CSD2 (Superoxide dismutase [Cu-Zn] 2, chloroplastic), Arabidopsis thaliana

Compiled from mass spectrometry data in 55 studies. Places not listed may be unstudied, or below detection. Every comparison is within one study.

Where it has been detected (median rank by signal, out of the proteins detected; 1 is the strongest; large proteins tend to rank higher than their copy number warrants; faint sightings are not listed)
  leaf — #310 of 2500 (13 studies, middle half 160 to 620)
  mature pollen — #590 of 3700 (1 study)
  rosette — #640 of 3100 (4 studies, 290 to 1900)
  dry seed — #700 of 2800 (1 study)
  seed — #970 of 4600 (2 studies, 930 to 1000)
  seedling — #1200 of 4800 (12 studies, middle half 910 to 1800)
  leaf epidermis (Arabidopsis thaliana with Fusarium graminearum) — #1400 of 3600 (1 study)
  leaf epidermis — #1400 of 3700 (1 study)
  whole plant — #1600 of 4800 (4 studies, 300 to 2500)
  root — #2200 of 6600 (5 studies, 590 to 4000)
  shoot — #2100 of 4400 (3 studies, 500 to 2700)
  cultured cells — #2500 of 5100 (2 studies, 2000 to 3000)

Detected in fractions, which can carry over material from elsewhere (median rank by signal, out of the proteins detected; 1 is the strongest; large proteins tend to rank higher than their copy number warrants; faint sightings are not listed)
  germinating seed, heat-stable proteome — #43 of 490 (1 study)
  seedling, heat-stable proteome — #58 of 650 (1 study)
  seed, heat-stable proteome — #45 of 250 (1 study)
  leaf apoplast, apoplastic fluid — #130 of 1800 (1 study)
  leaf apoplast, apoplastic fluid (Arabidopsis thaliana with Albugo laibachii) — #170 of 2000 (1 study)
  leaf, chloroplasts — #150 of 1400 (1 study)
  leaf apoplast, apoplastic fluid (Arabidopsis thaliana with Albugo candida) — #230 of 2000 (1 study)
  leaf, apoplastic fluid — #200 of 1300 (1 study)
  rosette, apoplast — #230 of 820 (1 study)
  hypocotyl, cytosol — #540 of 2900 (1 study)
  leaf, membranes — #710 of 2600 (1 study)
  seed, monosomes — #1700 of 6300 (1 study)

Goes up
  leaves of 28-day-old Arabidopsis thaliana plants; pNHP1 line vs wild type: 9.4x (n=3)
  leaves of 28-day-old Arabidopsis thaliana plants; pNHP2 line vs wild type: 3.6x (n=3)
  seeds of Arabidopsis thaliana Col-0; 72 h vs 48 h after imbibition: 4.9x (n=3)
  3-day-old Arabidopsis thaliana seedlings; bpg2 mutant with heterozygous uS10c deletion vs wild type: 1.5x (n=3)
  6-day-old Arabidopsis thaliana Col-0 seedlings; lincomycin vs untreated, in Col-0: 1.9x (n=3)
  8-day-old dark-grown seedlings of Arabidopsis thaliana; lon1-1 mutant vs wild type Col-0: 1.9x (n=3)
  shoots of 15-day-old Arabidopsis thaliana seedlings; ctu2 mutant vs wild type: 1.8x (n=6)
  Arabidopsis thaliana plants; carbon starvation vs control with carbon, in atg7 knockout: 1.5x (n=4)
  Arabidopsis thaliana plants; carbon starvation vs control with carbon, in atg8 nine-gene mutant: 1.8x (n=4)

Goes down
  leaves of mature rosette of Arabidopsis thaliana; ciaf1-1 mutant vs wild type Col-0: 1.6x (n=2)
  leaves of hydroponically grown Arabidopsis thaliana Col-0 wild-type plants; cold (5 °C, 7 days) at low light vs 20 °C at standard light, both with dexamethasone: 8.8x
  leaves of hydroponically grown Arabidopsis thaliana plants carrying dexamethasone-inducible HvCKX2 (DEX:CKX); cold (5 °C, 7 days) at low light vs 20 °C at standard light, both with dexamethasone: 3.4x
  leaves of hydroponically grown Arabidopsis thaliana plants carrying dexamethasone-inducible Agrobacterium ipt (DEX:IPT); cold (5 °C, 7 days) at low light vs 20 °C at standard light, both with dexamethasone: 2.9x
  leaves of hydroponically grown Arabidopsis thaliana plants carrying dexamethasone-inducible Agrobacterium ipt (DEX:IPT); cold (5 °C, 7 days) in the dark vs 20 °C at standard light, both with dexamethasone: 3.3x
  roots of 11-day-old Arabidopsis thaliana seedlings; 10 mM KNO3 vs 1 mM KNO3, in anac mutant: 1.9x (n=3)
  whole seedlings of Arabidopsis thaliana Col-0 grown 3 days in the dark; 72 h white light vs 0 h (etiolated): 1.5x (n=3)
  whole seedlings of Arabidopsis thaliana Col-0 grown 3 days in the dark; 96 h white light vs 0 h (etiolated): 2.3x (n=3)
  Arabidopsis thaliana plants; nitrogen starvation vs control with nitrogen, in atg8 nine-gene mutant: 3.5x (n=4)